Proteome of Fomitopsis pinicola grown on pine wood in air [1-187 of 1688]

Fomitopsis pinicola is a brown-rot fungus that decays conifer wood by breaking down cellulose and hemicellulose while leaving lignin largely modified but in place. Here it was grown as a solid-state culture on pine under ordinary air, and proteins were extracted from the colonized material and identified by shotgun proteomics. Protein identifiers come from the sequenced reference strain, now also classified as Fomitopsis schrenkii.

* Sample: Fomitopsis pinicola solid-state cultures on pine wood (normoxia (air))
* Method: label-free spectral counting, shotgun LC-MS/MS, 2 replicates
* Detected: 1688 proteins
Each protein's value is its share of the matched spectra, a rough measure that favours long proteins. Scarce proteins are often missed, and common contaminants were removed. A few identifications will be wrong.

1. FOMPIDRAFT_1021956 – Elongation factor 1-alpha [S8EGQ5]; 0.83%
2. FOMPIDRAFT_1023239 – Elongation factor 2 [S8E972]; 0.79%
3. FOMPIDRAFT_1124792 – Alpha-1,4 glucan phosphorylase [S8FLU7]; 0.75%
4. FOMPIDRAFT_1109676 – Histidine kinase/HSP90-like ATPase domain-containing protein [S8EQ62]; 0.58%
5. FOMPIDRAFT_1023509 – Pyruvate carboxylase [S8FHS0]; 0.57%
6. FOMPIDRAFT_1021155 – Transcriptional coregulator SSA1 [S8ET35]; 0.54%
7. FOMPIDRAFT_1025416 – Tubulin beta chain [S8DUQ8]; 0.53%
8. FOMPIDRAFT_1131909 – Aldehyde dehydrogenase domain-containing protein [S8DX43]; 0.48%
9. FOMPIDRAFT_1025451 – fumarate reductase (NADH) [S8FCR1]; 0.47%
10. FOMPIDRAFT_159522 – ATP synthase subunit beta [S8FSB8]; 0.45%
11. FOMPIDRAFT_1025354 – Pyruvate decarboxylase [S8DTF3]; 0.43%
12. FOMPIDRAFT_1023434 – AAA ATPase [S8FSC3]; 0.42%
13. FOMPIDRAFT_1021055 – non-chaperonin molecular chaperone ATPase [S8ENZ4]; 0.42%
14. FOMPIDRAFT_1124669 – NADP-dependent oxidoreductase domain-containing protein [S8FCD8]; 0.41%
15. FOMPIDRAFT_1021897 – 6-phosphogluconate dehydrogenase, decarboxylating [S8G1G7]; 0.4%
16. FOMPIDRAFT_1025045 – GroES-like protein [S8DWD0]; 0.4%
17. FOMPIDRAFT_1022298 – 5-methyltetrahydropteroyltriglutamate--homocysteine S-methyltransferase [S8EFF6]; 0.39%
18. FOMPIDRAFT_1147363 – Catalase [S8E811]; 0.39%
19. FOMPIDRAFT_1160135 – UTP--glucose-1-phosphate uridylyltransferase [S8EHB2]; 0.39%
20. FOMPIDRAFT_161733 – Uncharacterized protein [S8FP49]; 0.37%
21. FOMPIDRAFT_1136654 – ATP citrate synthase [S8F2S2]; 0.37%
22. FOMPIDRAFT_1030775 – Glucose-methanol-choline oxidoreductase N-terminal domain-containing protein [S8FNA5]; 0.37%
23. FOMPIDRAFT_87594 – Pyruvate kinase [S8EID1]; 0.36%
24. FOMPIDRAFT_1056929 – Glutamate decarboxylase [S8ESI2]; 0.36%
25. FOMPIDRAFT_1022048 – ADP/ATP translocase [S8EI11]; 0.35%
26. FOMPIDRAFT_1022297 – Enoyl reductase (ER) domain-containing protein [S8FR83]; 0.34%
27. FOMPIDRAFT_1155393 – Transketolase-like pyrimidine-binding domain-containing protein [S8G5V1]; 0.34%
28. FOMPIDRAFT_1023738 – Enoyl reductase (ER) domain-containing protein [S8FFX6]; 0.34%
29. FOMPIDRAFT_98027 – Clathrin heavy chain [S8FRR9]; 0.34%
30. FOMPIDRAFT_1039841 – Formate dehydrogenase [S8G416]; 0.33%
31. FOMPIDRAFT_1023465 – Dihydroxyacetone kinase [S8FHL0]; 0.31%
32. FOMPIDRAFT_1032157 – NAD-binding protein [S8F5J6]; 0.31%
33. FOMPIDRAFT_1025831 – Glucose-6-phosphate 1-dehydrogenase [S8F9M8]; 0.31%
34. FOMPIDRAFT_1051810 – Aconitate hydratase, mitochondrial [S8FI30]; 0.31%
35. FOMPIDRAFT_1022996 – phosphoglucomutase (alpha-D-glucose-1,6-bisphosphate-dependent) [S8EFE5]; 0.3%
36. FOMPIDRAFT_49536 – Beta-mannosidase B [S8EJV5]; 0.3%
37. FOMPIDRAFT_1025507 – Plasma membrane ATPase [S8FCA1]; 0.3%
38. FOMPIDRAFT_1024988 – Voltage-dependent ion-selective channel [S8DWK0]; 0.3%
39. FOMPIDRAFT_1040529 – Calnexin [S8FQB4]; 0.29%
40. FOMPIDRAFT_1040363 – Tubulin alpha chain [S8EJU1]; 0.29%
41. FOMPIDRAFT_1168103 – Aldehyde dehydrogenase domain-containing protein [S8DXK2]; 0.29%
42. FOMPIDRAFT_1022605 – 40S ribosomal protein S4 [S8EEK6]; 0.29%
43. NIP1 – Eukaryotic translation initiation factor 3 subunit C [S8FND6]; 0.28%
44. FOMPIDRAFT_1046262 – TauD/TfdA-like domain-containing protein [S8FT35]; 0.28%
45. FOMPIDRAFT_97285 – Uncharacterized protein [S8ECV4]; 0.28%
46. FOMPIDRAFT_80649 – beta-glucosidase [S8DU32]; 0.27%
47. FOMPIDRAFT_1023833 – NAD-specific glutamate dehydrogenase [S8E6H1]; 0.27%
48. FOMPIDRAFT_1026618 – Probable threonine--tRNA ligase, cytoplasmic [S8F2H6]; 0.27%
49. FOMPIDRAFT_1117902 – Phosphoenolpyruvate carboxykinase (ATP) [S8EDA9]; 0.27%
50. FOMPIDRAFT_1054958 – non-chaperonin molecular chaperone ATPase [S8DPM8]; 0.26%
51. RPS1 – Small ribosomal subunit protein eS1 [S8DW07]; 0.26%
52. FOMPIDRAFT_1029596 – Phosphoglycerate kinase [S8EB38]; 0.26%
53. FOMPIDRAFT_1026200 – Polyketide synthase-like phosphopantetheine-binding domain-containing protein [S8DLR4]; 0.26%
54. FOMPIDRAFT_1024584 – Succinate dehydrogenase [ubiquinone] flavoprotein subunit, mitochondrial [S8E591]; 0.25%
55. FOMPIDRAFT_1022528 – Isocitrate dehydrogenase [S8EIW0]; 0.25%
56. FOMPIDRAFT_1025379 – Peptidyl-prolyl cis-trans isomerase [S8DTA1]; 0.25%
57. FOMPIDRAFT_1126251 – C-1-tetrahydrofolate synthase, cytoplasmic [S8DZW3]; 0.25%
58. FOMPIDRAFT_1021435 – Peptidase M20 dimerisation domain-containing protein [S8EL29]; 0.25%
59. FOMPIDRAFT_127526 – Glycoside hydrolase family 5 domain-containing protein [S8EBG0]; 0.25%
60. FOMPIDRAFT_1033695 – Glucose-6-phosphate isomerase [S8F3E9]; 0.24%
61. FOMPIDRAFT_1025697 – glutamine--fructose-6-phosphate transaminase (isomerizing) [S8F1D6]; 0.24%
62. PRT1 – Eukaryotic translation initiation factor 3 subunit B [S8E830]; 0.24%
63. FOMPIDRAFT_1026619 – Piwi domain-containing protein [S8DHV9]; 0.24%
64. FOMPIDRAFT_1024639 – Alcohol dehydrogenase iron-type/glycerol dehydrogenase GldA domain-containing protein [S8FJF4]; 0.24%
65. FOMPIDRAFT_1024563 – NADP-dependent oxidoreductase domain-containing protein [S8DZX5]; 0.23%
66. FOMPIDRAFT_1142989 – Ubiquitin-like domain-containing protein [S8EEM3]; 0.23%
67. FOMPIDRAFT_1025113 – Heat shock protein 70 [S8DVH0]; 0.23%
68. FOMPIDRAFT_1056027 – L-fuconate dehydratase [S8DII5]; 0.23%
69. FOMPIDRAFT_1022702 – S-(hydroxymethyl)glutathione dehydrogenase [S8EE42]; 0.23%
70. FOMPIDRAFT_1022729 – Acyl-CoA dehydrogenase NM domain-like protein [S8FX83]; 0.23%
71. FOMPIDRAFT_1170470 – Septin-type G domain-containing protein [S8DQJ7]; 0.23%
72. FOMPIDRAFT_143501 – FAD/NAD-binding domain-containing protein [S8F254]; 0.22%
73. FOMPIDRAFT_1061571 – TATA-binding protein interacting (TIP20) domain-containing protein [S8FI96]; 0.22%
74. FOMPIDRAFT_102011 – Coatomer subunit alpha [S8DVA8]; 0.22%
75. FOMPIDRAFT_1022664 – 60S ribosomal protein L3 [S8FN91]; 0.22%
76. FOMPIDRAFT_41842 – alpha-D-xyloside xylohydrolase [S8G6T4]; 0.22%
77. FOMPIDRAFT_38640 – Isoleucine--tRNA ligase, cytoplasmic [S8DYD4]; 0.22%
78. ALA1 – Alanine--tRNA ligase [S8E422]; 0.22%
79. FOMPIDRAFT_1128514 – proline--tRNA ligase [S8DXT1]; 0.22%
80. FOMPIDRAFT_1026101 – phosphopyruvate hydratase [S8F7G9]; 0.21%
81. FOMPIDRAFT_1144834 – Cytoskeleton assembly control protein [S8EA64]; 0.21%
82. FOMPIDRAFT_1024445 – Glyceraldehyde-3-phosphate dehydrogenase [S8FB90]; 0.21%
83. FOMPIDRAFT_1028183 – Acetohydroxy-acid reductoisomerase [S8G0C6]; 0.21%
84. FOMPIDRAFT_1026825 – Enhancer of mRNA-decapping protein 4 WD40 repeat region domain-containing protein [S8ESN7]; 0.21%
85. FOMPIDRAFT_1026770 – NAD-binding protein [S8EP34]; 0.21%
86. FOMPIDRAFT_159018 – Metalloprotease [S8FVW8]; 0.21%
87. FOMPIDRAFT_1025637 – Chaperonin GroL [S8DXD9]; 0.21%
88. FOMPIDRAFT_1025472 – Elongation factor 1-gamma [S8DUG1]; 0.21%
89. FOMPIDRAFT_1039435 – Phospholipase [S8ER13]; 0.2%
90. FOMPIDRAFT_1058570 – Argonaute-like protein [S8FRA0]; 0.2%
91. FOMPIDRAFT_160588 – NAD-binding protein [S8FYR4]; 0.2%
92. FOMPIDRAFT_99109 – Linoleate diol synthase [S8FQU7]; 0.2%
93. FOMPIDRAFT_1023402 – Argonaute-like protein [S8ECS4]; 0.2%
94. FOMPIDRAFT_1021762 – NADP-dependent oxidoreductase domain-containing protein [S8G2E3]; 0.2%
95. FOMPIDRAFT_1012966 – Importin N-terminal domain-containing protein [S8ELB4]; 0.2%
96. FOMPIDRAFT_1025585 – Thioredoxin domain-containing protein [S8DRG3]; 0.2%
97. FOMPIDRAFT_1044710 – Iron-sulfur cluster biogenesis chaperone, mitochondrial [S8G810]; 0.2%
98. FOMPIDRAFT_1021696 – Small ribosomal subunit protein uS5 [S8FUW7]; 0.2%
99. FOMPIDRAFT_1025945 – Transaldolase [S8F8Q4]; 0.19%
100. FOMPIDRAFT_1021806 – malate synthase [S8FTN2]; 0.19%
101. FOMPIDRAFT_1023167 – Large ribosomal subunit protein uL4 C-terminal domain-containing protein [S8EEW2]; 0.19%
102. FOMPIDRAFT_161661 – FAD/NAD-binding domain-containing protein [S8FBB3]; 0.19%
103. FOMPIDRAFT_148267 – V-type proton ATPase catalytic subunit A [S8FXR3]; 0.19%
104. FOMPIDRAFT_1021965 – 40S ribosomal protein S3 [S8G1W2]; 0.19%
105. FOMPIDRAFT_1022074 – Rab GDP dissociation inhibitor [S8G0J5]; 0.19%
106. FOMPIDRAFT_1169112 – CCT-beta [S8EZH2]; 0.19%
107. FOMPIDRAFT_1023018 – NADP-dependent oxidoreductase domain-containing protein [S8EAD7]; 0.18%
108. FOMPIDRAFT_1024615 – Isocitrate lyase [S8E0X9]; 0.18%
109. FOMPIDRAFT_1131822 – Aldehyde dehydrogenase domain-containing protein [S8DT42]; 0.18%
110. FOMPIDRAFT_1056926 – Transketolase [S8EL82]; 0.18%
111. FOMPIDRAFT_1025840 – acetyl-CoA C-acetyltransferase [S8DPX5]; 0.18%
112. FOMPIDRAFT_130834 – Bicupin oxalate decarboxylase/oxidase [S8DYG2]; 0.18%
113. FOMPIDRAFT_1021759 – dihydroxy-acid dehydratase [S8EMA7]; 0.18%
114. FOMPIDRAFT_1024432 – Malate dehydrogenase [S8FKK1]; 0.18%
115. FOMPIDRAFT_1021141 – Dipeptidyl peptidase 3 [S8ELQ5]; 0.18%
116. FOMPIDRAFT_1037363 – Vesicular-fusion protein SEC18 [S8E611]; 0.18%
117. FOMPIDRAFT_1023050 – Phosphotransferase [S8EAM8]; 0.18%
118. TIF32 – Eukaryotic translation initiation factor 3 subunit A [S8FHL2]; 0.18%
119. FOMPIDRAFT_43421 – NADH:flavin oxidoreductase/NADH oxidase N-terminal domain-containing protein [S8EJL0]; 0.18%
120. FOMPIDRAFT_1143744 – CCT-theta [S8FW55]; 0.17%
121. FOMPIDRAFT_1024412 – cysteine desulfurase [S8E6L1]; 0.17%
122. FOMPIDRAFT_130544 – 2-oxoglutarate dehydrogenase, mitochondrial [S8FDL0]; 0.17%
123. FOMPIDRAFT_1024125 – NAD-binding protein [S8E8I2]; 0.17%
124. FOMPIDRAFT_1133094 – Mitochondrial carrier [S8DV41]; 0.17%
125. FOMPIDRAFT_1021981 – ARM repeat-containing protein [S8FSW9]; 0.17%
126. FOMPIDRAFT_130741 – amidase [S8EQX9]; 0.17%
127. FOMPIDRAFT_1021193 – ubiquitinyl hydrolase 1 [S8G7M1]; 0.17%
128. FOMPIDRAFT_1022987 – 40S ribosomal protein S6 [S8FVF2]; 0.17%
129. FOMPIDRAFT_50484 – NAD-binding protein [S8F9A1]; 0.17%
130. FOMPIDRAFT_1152597 – malate dehydrogenase [S8DUW8]; 0.17%
131. FOMPIDRAFT_1023202 – NADP-dependent oxidoreductase domain-containing protein [S8FJB3]; 0.16%
132. FOMPIDRAFT_1023315 – Peptidase M24 domain-containing protein [S8FTC9]; 0.16%
133. FOMPIDRAFT_1023704 – alcohol dehydrogenase [S8FQI9]; 0.16%
134. FOMPIDRAFT_1022658 – Uncharacterized protein [S8ECR4]; 0.16%
135. FOMPIDRAFT_1056176 – Aminotransferase class I/classII large domain-containing protein [S8DI93]; 0.16%
136. FOMPIDRAFT_159000 – NADPH--cytochrome P450 reductase [S8EQ94]; 0.16%
137. FOMPIDRAFT_1022261 – Histidine kinase/HSP90-like ATPase domain-containing protein [S8EHG1]; 0.16%
138. FOMPIDRAFT_162620 – NAD-binding protein [S8F2T9]; 0.16%
139. FOMPIDRAFT_1060130 – Multifunctional fusion protein [S8E819]; 0.16%
140. FOMPIDRAFT_1045684 – Uncharacterized protein [S8FV45]; 0.16%
141. FOMPIDRAFT_134270 – NAD-binding protein [S8G6S7]; 0.16%
142. FOMPIDRAFT_1022302 – 60S ribosomal protein L6 [S8EKC1]; 0.16%
143. FOMPIDRAFT_1029640 – RNA helicase [S8E9E5]; 0.16%
144. FOMPIDRAFT_1022323 – Glutamine synthetase [S8G067]; 0.16%
145. FOMPIDRAFT_1041084 – NAD-binding protein [S8FUM8]; 0.16%
146. FOMPIDRAFT_102040 – Amine oxidase [S8EXF9]; 0.16%
147. FOMPIDRAFT_1022455 – Mitochondrial aspartate-glutamate transporter AGC1 [S8FQH4]; 0.16%
148. FOMPIDRAFT_1120404 – T-complex protein 1 subunit epsilon [S8FIX6]; 0.16%
149. FOMPIDRAFT_1153714 – valine--tRNA ligase [S8DM94]; 0.16%
150. FOMPIDRAFT_1051464 – MPN domain-containing protein [S8DZL4]; 0.16%
151. FOMPIDRAFT_67625 – Ketoreductase domain-containing protein [S8G615]; 0.16%
152. FOMPIDRAFT_1022295 – Large ribosomal subunit protein uL6 alpha-beta domain-containing protein [S8EFF2]; 0.15%
153. FOMPIDRAFT_151062 – Cns1/TTC4 wheel domain-containing protein [S8ECR7]; 0.15%
154. FOMPIDRAFT_1021074 – T-complex protein 1 subunit alpha [S8ELA9]; 0.15%
155. FOMPIDRAFT_1024271 – T-complex protein 1 subunit gamma [S8E3P8]; 0.15%
156. FOMPIDRAFT_162140 – WW domain-containing protein [S8EGH5]; 0.15%
157. FOMPIDRAFT_96274 – Fatty acid synthase subunit alpha [S8EEG1]; 0.15%
158. FOMPIDRAFT_100664 – Uncharacterized protein [S8F3K6]; 0.15%
159. FOMPIDRAFT_1022284 – Ubiquitin-activating enzyme E1 1 [S8EFE0]; 0.15%
160. FOMPIDRAFT_117227 – NAD-binding protein [S8FC51]; 0.15%
161. FOMPIDRAFT_1014148 – Aspartate--tRNA ligase, cytoplasmic [S8EJ70]; 0.15%
162. FOMPIDRAFT_1021204 – Kinesin motor domain-containing protein [S8FYL1]; 0.15%
163. FOMPIDRAFT_1022768 – Small ribosomal subunit protein uS7 domain-containing protein [S8ECD5]; 0.15%
164. FOMPIDRAFT_1112855 – glycine--tRNA ligase [S8EPC4]; 0.15%
165. FOMPIDRAFT_1156848 – Uncharacterized protein [S8FTQ8]; 0.14%
166. FOMPIDRAFT_1023870 – mitochondrial processing peptidase [S8E5F8]; 0.14%
167. FOMPIDRAFT_1159520 – 60S ribosomal protein L11 [S8FXH3]; 0.14%
168. FOMPIDRAFT_1021172 – Aspartate aminotransferase [S8EM07]; 0.14%
169. FOMPIDRAFT_1024915 – K Homology domain-containing protein [S8FH79]; 0.14%
170. FOMPIDRAFT_1022092 – 60S ribosomal protein L13a [S8G0M7]; 0.14%
171. FOMPIDRAFT_161048 – NADH-ubiquinone oxidoreductase 78 kDa subunit, mitochondrial [S8F480]; 0.14%
172. FOMPIDRAFT_132141 – Cytochrome P450 [S8F2E8]; 0.14%
173. FOMPIDRAFT_1021091 – Uncharacterized protein [S8ESN2]; 0.14%
174. FOMPIDRAFT_1022771 – 40S ribosomal protein S8 [S8ECE6]; 0.14%
175. FOMPIDRAFT_1029944 – Thiolase [S8E9B6]; 0.14%
176. FOMPIDRAFT_1054942 – leucine--tRNA ligase [S8EYC5]; 0.14%
177. FOMPIDRAFT_1135903 – amidase [S8F3P8]; 0.14%
178. FOMPIDRAFT_1023530 – Argininosuccinate synthase [S8E7H7]; 0.14%
179. FOMPIDRAFT_1021534 – Vacuolar proton pump subunit B [S8EQK6]; 0.14%
180. FOMPIDRAFT_1159068 – Coatomer subunit beta [S8FZ77]; 0.14%
181. FOMPIDRAFT_1024265 – Uncharacterized protein [S8FM76]; 0.14%
182. FOMPIDRAFT_1024606 – Cullin-1 [S8E0W2]; 0.14%
183. FOMPIDRAFT_158592 – NAD-binding protein [S8FWU7]; 0.14%
184. FOMPIDRAFT_1167779 – Protein transport protein SEC23 [S8DYH1]; 0.14%
185. FOMPIDRAFT_1168917 – Formate dehydrogenase [S8F027]; 0.13%
186. FOMPIDRAFT_1023356 – Mitochondrial carrier protein [S8E8D5]; 0.13%
187. FOMPIDRAFT_1022136 – Septin-type G domain-containing protein [S8FS06]; 0.13%

Translation elongation factors, Hsp90 and Hsp70-family chaperones, tubulins and enzymes of central carbon metabolism, such as glycogen phosphorylase, pyruvate carboxylase and ATP citrate synthase, rank highest, as expected for actively growing hyphae. Pyruvate decarboxylase and formate dehydrogenase are also among the most abundant proteins even in air. Because the sample is colonized wood rather than washed mycelium, secreted enzymes such as beta-glucosidase and beta-mannosidase contribute alongside intracellular proteins.